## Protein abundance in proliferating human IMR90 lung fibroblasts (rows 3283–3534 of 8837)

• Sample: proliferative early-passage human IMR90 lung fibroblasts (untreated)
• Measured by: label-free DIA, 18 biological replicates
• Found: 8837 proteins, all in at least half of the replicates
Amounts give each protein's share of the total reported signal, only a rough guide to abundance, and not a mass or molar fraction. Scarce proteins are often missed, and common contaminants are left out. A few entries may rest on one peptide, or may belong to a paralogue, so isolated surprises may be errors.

Rank	Gene	Amount (ppm)	Seen in
3283	ARL8A	31	18/18
3284	VPS53	31	18/18
3285	MED1	31	18/18
3286	TTC4	31	18/18
3287	TAOK3	31	18/18
3288	AKT2	31	18/18
3289	CHMP2B	31	18/18
3290	TOR1B	31	18/18
3291	QTRT1	31	18/18
3292	HPS5	31	18/18
3293	ANTXR1	31	18/18
3294	UPF2	31	18/18
3295	CDK7	31	18/18
3296	UBE2G1	31	18/18
3297	COG7	31	18/18
3298	DCTN5	31	18/18
3299	RAB4A	30	18/18
3300	FIBP	30	18/18
3301	CLASP2	30	18/18
3302	KHDRBS3	30	18/18
3303	VPS33B	30	18/18
3304	DUSP12	30	18/18
3305	SPAG5	30	18/18
3306	UBR7	30	18/18
3307	SLC25A12	30	18/18
3308	GAS6	30	18/18
3309	ASCC2	30	18/18
3310	NACC2	30	18/18
3311	VIRMA	30	18/18
3312	PBXIP1	30	18/18
3313	MOB3A	30	18/18
3314	QSOX2	30	18/18
3315	PIP4K2C	30	18/18
3316	PDXP	30	18/18
3317	COL7A1	30	18/18
3318	VAMP3	30	18/18
3319	MRGPRF	30	18/18
3320	BAIAP2	30	18/18
3321	PNPO	30	18/18
3322	NDUFS4	30	18/18
3323	CPPED1	30	18/18
3324	VPS36	30	18/18
3325	PHLDA2	30	18/18
3326	VPS26C	30	18/18
3327	STAMBPL1	30	18/18
3328	RNF25	30	18/18
3329	HTRA2	30	18/18
3330	SELENOF	30	18/18
3331	UBXN6	30	18/18
3332	DNAJC17	30	18/18
3333	EI24	30	18/18
3334	PLA2G7	30	18/18
3335	MKRN2	30	18/18
3336	LRCH3	30	18/18
3337	AKAP13	30	18/18
3338	ECM1	30	18/18
3339	SPATS2	30	18/18
3340	SDHD	30	18/18
3341	LONP2	30	18/18
3342	SYVN1	30	18/18
3343	OCIAD2	30	18/18
3344	AMFR	30	18/18
3345	MED30	30	18/18
3346	XPNPEP3	30	18/18
3347	ARMCX1	30	18/18
3348	PYCARD	30	18/18
3349	SQLE	29	18/18
3350	RABAC1	29	18/18
3351	HPF1	29	18/18
3352	CCDC90B	29	18/18
3353	MFSD10	29	18/18
3354	ALAD	29	18/18
3355	TMEM41B	29	18/18
3356	SETD1A	29	18/18
3357	INPPL1	29	18/18
3358	ARIH1	29	18/18
3359	FBN1	29	18/18
3360	PTPN9	29	18/18
3361	CMAS	29	18/18
3362	DLGAP4	29	18/18
3363	PCK2	29	18/18
3364	UBXN4	29	18/18
3365	POLR2H	29	18/18
3366	PYCR3	29	18/18
3367	FAS	29	18/18
3368	TBL1XR1	29	18/18
3369	NDUFB9	29	18/18
3370	TFIP11	29	18/18
3371	SLC33A1	29	18/18
3372	PLIN2	29	18/18
3373	LYAR	29	18/18
3374	UBASH3B	29	18/18
3375	MRPS18B	29	18/18
3376	CIAO2B	29	18/18
3377	PIR	29	18/18
3378	SETD7	29	18/18
3379	CCDC22	29	18/18
3380	ASMTL	29	18/18
3381	SLFN5	29	18/18
3382	COX15	29	18/18
3383	VPS26B	29	18/18
3384	GTF2F1	29	18/18
3385	DLGAP5	29	18/18
3386	ATAD1	29	18/18
3387	MID1	29	18/18
3388	PATL1	29	18/18
3389	EOGT	29	18/18
3390	CANT1	29	18/18
3391	LSM14A	29	18/18
3392	LLGL1	29	18/18
3393	DNAAF5	29	18/18
3394	HSPA2	29	18/18
3395	ADAM19	29	18/18
3396	GNAQ	29	18/18
3397	RUSF1	29	18/18
3398	MPHOSPH10	29	18/18
3399	INTS3	29	18/18
3400	SH3D19	29	18/18
3401	URI1	29	18/18
3402	CAMK1	29	18/18
3403	ARHGEF12	29	18/18
3404	ANO6	29	18/18
3405	OGFOD3	29	18/18
3406	FZD2	29	18/18
3407	CDCA7	29	13/18
3408	DAG1	29	18/18
3409	MEPCE	29	18/18
3410	PKN2	29	18/18
3411	GGT7	29	18/18
3412	ATL1	29	18/18
3413	FANCI	29	18/18
3414	C7orf50	29	18/18
3415	CYFIP2	29	15/18
3416	SFT2D2	29	18/18
3417	ANAPC1	28	18/18
3418	PCNT	28	18/18
3419	ATP8B1	28	18/18
3420	AAR2	28	18/18
3421	ARHGEF10	28	18/18
3422	NF2	28	18/18
3423	RIPK1	28	18/18
3424	TRPV2	28	18/18
3425	TELO2	28	18/18
3426	COIL	28	18/18
3427	SDAD1	28	18/18
3428	RIOK2	28	18/18
3429	GRK2	28	18/18
3430	CRAT	28	18/18
3431	OSBPL3	28	18/18
3432	ABLIM1	28	18/18
3433	MMTAG2	28	18/18
3434	PRKCI	28	18/18
3435	COL4A1	28	18/18
3436	LACTB2	28	18/18
3437	TNFRSF10D	28	18/18
3438	NT5C3A	28	18/18
3439	ELP3	28	18/18
3440	MRPL40	28	18/18
3441	WDHD1	28	18/18
3442	DCBLD2	28	18/18
3443	PRPF38A	28	18/18
3444	GSTCD	28	18/18
3445	MFN1	28	18/18
3446	MED12	28	18/18
3447	MAIP1	28	18/18
3448	POLR3C	28	18/18
3449	POGLUT1	28	18/18
3450	LDLRAP1	28	18/18
3451	KLF16	28	18/18
3452	CDK12	28	18/18
3453	LRRC57	28	18/18
3454	MRRF	28	18/18
3455	HAUS2	28	18/18
3456	GIT2	28	18/18
3457	HLA-B	28	18/18
3458	SAFB2	28	18/18
3459	DNAJC5	28	18/18
3460	BTN2A1	28	18/18
3461	SMARCAD1	28	18/18
3462	YLPM1	28	18/18
3463	UTP18	28	18/18
3464	DERL2	28	18/18
3465	GJC1	28	18/18
3466	RBM26	28	18/18
3467	ACADSB	28	18/18
3468	CCDC43	28	18/18
3469	CLN5	28	18/18
3470	TP53RK	28	18/18
3471	ENY2	28	18/18
3472	TMTC3	28	18/18
3473	TRAPPC1	28	18/18
3474	RABL3	28	18/18
3475	TOM1	28	18/18
3476	CHUK	28	18/18
3477	TBC1D23	28	18/18
3478	ELP2	27	18/18
3479	ANAPC7	27	18/18
3480	NBEAL1	27	17/18
3481	MTMR9	27	18/18
3482	USP24	27	18/18
3483	MVB12A	27	18/18
3484	PLK1	27	18/18
3485	KRT8	27	18/18
3486	ACTG1	27	18/18
3487	LAMTOR3	27	18/18
3488	MRPS21	27	18/18
3489	CLGN	27	18/18
3490	BPGM	27	18/18
3491	SF3B5	27	18/18
3492	MRPL33	27	18/18
3493	SPR	27	18/18
3494	AUH	27	17/18
3495	CDK9	27	18/18
3496	HMGN1	27	18/18
3497	ZZEF1	27	18/18
3498	SAP30BP	27	18/18
3499	PPP4R3A	27	18/18
3500	CYP27A1	27	18/18
3501	NELFA	27	18/18
3502	MED20	27	18/18
3503	IKBKG	27	18/18
3504	TMEM63B	27	18/18
3505	TFB1M	27	18/18
3506	ADNP	27	18/18
3507	MBNL1	27	15/18
3508	DCUN1D5	27	18/18
3509	TRIM5	27	18/18
3510	SYNGR1	27	18/18
3511	NOP16	27	18/18
3512	OSBPL5	27	18/18
3513	PCIF1	27	18/18
3514	PBRM1	27	18/18
3515	EIPR1	27	18/18
3516	THUMPD3	27	18/18
3517	PRTFDC1	27	18/18
3518	RAD21	27	18/18
3519	TNC	27	18/18
3520	RDH14	27	18/18
3521	CTDP1	27	18/18
3522	NDUFB7	27	18/18
3523	RUNX1	27	18/18
3524	INPP1	27	18/18
3525	NFIX	27	18/18
3526	B4GALT7	27	18/18
3527	SLC7A11	27	18/18
3528	CDC27	27	18/18
3529	RIGI	27	18/18
3530	CDH6	27	18/18
3531	NDUFB8	27	18/18
3532	EMC4	27	18/18
3533	ZMAT2	27	18/18
3534	NECTIN3	27	18/18